Proteins co-purifying with HA-tagged CD47 lacking its transmembrane region in human glioblastoma cells

Human glioblastoma cells were transfected for 48 hours with an HA-tagged CD47 construct whose transmembrane region was deleted, or with a control vector, and then pulled down with anti-HA beads. Normally CD47 spans the plasma membrane several times. A version without its membrane anchor cannot sit in the membrane the same way and may be handled by the cell as an aberrant protein.

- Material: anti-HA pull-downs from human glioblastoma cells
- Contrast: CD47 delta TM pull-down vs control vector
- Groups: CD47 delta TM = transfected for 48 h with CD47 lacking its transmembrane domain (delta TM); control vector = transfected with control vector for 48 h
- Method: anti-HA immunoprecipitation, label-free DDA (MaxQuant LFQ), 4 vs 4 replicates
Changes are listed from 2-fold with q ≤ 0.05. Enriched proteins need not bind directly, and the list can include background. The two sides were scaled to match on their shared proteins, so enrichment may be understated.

Of 1101 proteins compared, 51 were enriched.

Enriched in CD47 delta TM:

| Gene | Protein id | Protein name | Factor | q |
| --- | --- | --- | --- | --- |
| ATL3 | Q6DD88 | Atlastin-3 | 5.4x | 0.0006 |
| GANAB | Q14697 | Neutral alpha-glucosidase AB | 5.4x | 0.003 |
| HSPB1 | P04792 | Heat shock protein beta-1 | 4.9x | 9e-05 |
| CYB5R3 | P00387 | NADH-cytochrome b5 reductase 3 | 4.9x | 0.001 |
| ARL6IP5 | O75915 | PRA1 family protein 3 | 4.3x | 0.0006 |
| ARF4 | P18085 | ADP-ribosylation factor 4 | 4.1x | 4e-05 |
| RAB1B/RAB1C | Q9H0U4 | Ras-related protein Rab-1B | 3.8x | 0.0002 |
| ACADVL | P49748 | Very long-chain specific acyl-CoA dehydrogenase, mitochondrial | 3.7x | 0.02 |
| HSP90B1 | P14625 | Endoplasmin | 3.5x | 0.03 |
| RAB18 | Q9NP72 | Ras-related protein Rab-18 | 3.4x | 0.0006 |
| PSMD2 | Q13200 | 26S proteasome non-ATPase regulatory subunit 2 | 3.3x | 0.01 |
| EIF4A1/EIF4A2 | P60842 | Eukaryotic initiation factor 4A-I | 3x | 5e-05 |
| SQSTM1 | Q13501 | Sequestosome-1 | 3x | 0.0001 |
| ATP5MF | P56134 | ATP synthase F(0) complex subunit f, mitochondrial | 2.9x | 0.003 |
| GFPT2 | O94808 | Glutamine--fructose-6-phosphate aminotransferase [isomerizing] 2 | 2.8x | 0.002 |
| PSMD13 | Q9UNM6 | 26S proteasome non-ATPase regulatory subunit 13 | 2.8x | 0.02 |
| RAB7A | P51149 | Ras-related protein Rab-7a | 2.7x | 0.01 |
| PHGDH | O43175 | D-3-phosphoglycerate dehydrogenase | 2.6x | 6e-05 |
| TUBA1B | P68363 | Tubulin alpha-1B chain | 2.6x | 6e-05 |
| OGDH | Q02218 | 2-oxoglutarate dehydrogenase complex component E1 | 2.5x | 0.03 |
| CANX | P27824 | Calnexin | 2.5x | 6e-05 |
| RAB13 | P51153 | Ras-related protein Rab-13 | 2.5x | 9e-05 |
| TUFM | P49411 | Elongation factor Tu, mitochondrial | 2.5x | 0.0002 |
| TUBB | P07437 | Tubulin beta chain | 2.4x | 0.002 |
| SLC3A2 | P08195 | Amino acid transporter heavy chain SLC3A2 | 2.4x | 0.04 |
| IARS1 | P41252 | Isoleucine--tRNA ligase, cytoplasmic | 2.4x | 0.05 |
| TUBB6 | Q9BUF5 | Tubulin beta-6 chain | 2.4x | 0.002 |
| TUBB4B | P68371 | Tubulin beta-4B chain | 2.4x | 0.0004 |
| HADHA | P40939 | Trifunctional enzyme subunit alpha, mitochondrial | 2.2x | 0.03 |
| TUBA4A | P68366 | Tubulin alpha-4A chain | 2.2x | 0.0006 |
| CHP1 | Q99653 | Calcineurin B homologous protein 1 | 2.2x | 0.002 |
| PSMC2 | P35998 | 26S proteasome regulatory subunit 7 | 2.1x | 0.009 |
| PSMC1 | P62191 | 26S proteasome regulatory subunit 4 | 2.1x | 0.01 |
| TUBB3 | Q13509 | Tubulin beta-3 chain | 2.1x | 0.008 |
| IMPDH2 | P12268 | Inosine-5'-monophosphate dehydrogenase 2 | 2x | 0.03 |
| RACK1 | P63244 | Small ribosomal subunit protein RACK1 | 2x | 0.02 |
| LGALS1 | P09382 | Galectin-1 | 2x | 0.002 |

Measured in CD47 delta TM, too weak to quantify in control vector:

| Gene name | Accession | Protein | Replicates detected |
| --- | --- | --- | --- |
| CD47 | Q08722 | Leukocyte surface antigen CD47 | 4/4 |
| TMEM109 | Q9BVC6 | Voltage-gated monoatomic cation channel TMEM109 | 4/4 |
| RHEB | Q15382 | GTP-binding protein Rheb | 4/4 |
| RAB2A | P61019 | Ras-related protein Rab-2A | 4/4 |
| ACSL3 | O95573 | Fatty acid CoA ligase Acsl3 | 4/4 |
| SFXN1 | Q9H9B4 | Sideroflexin-1 | 4/4 |
| RDH11 | Q8TC12 | Retinol dehydrogenase 11 | 4/4 |
| SPTLC1 | O15269 | Serine palmitoyltransferase 1 | 4/4 |
| ARL1 | P40616 | ADP-ribosylation factor-like protein 1 | 4/4 |
| VPS4A | Q9UN37 | Vacuolar protein sorting-associated protein 4A | 4/4 |
| PDHB | P11177 | Pyruvate dehydrogenase E1 component subunit beta, mitochondrial | 4/4 |
| IDH2 | P48735 | Isocitrate dehydrogenase [NADP], mitochondrial | 4/4 |
| ETFA | P13804 | Electron transfer flavoprotein subunit alpha, mitochondrial | 4/4 |
| LONP1 | P36776 | Lon protease homolog, mitochondrial | 4/4 |

Among the enriched proteins are ER folding and quality-control factors such as endoplasmin (HSP90B1), calnexin and glucosidase II (GANAB), along with proteasome regulatory subunits and SQSTM1. Together they fit a truncated membrane protein being retained and degraded. Enrichments are modest, and the abundant tubulins and mitochondrial matrix enzymes here may partly be non-specific binding.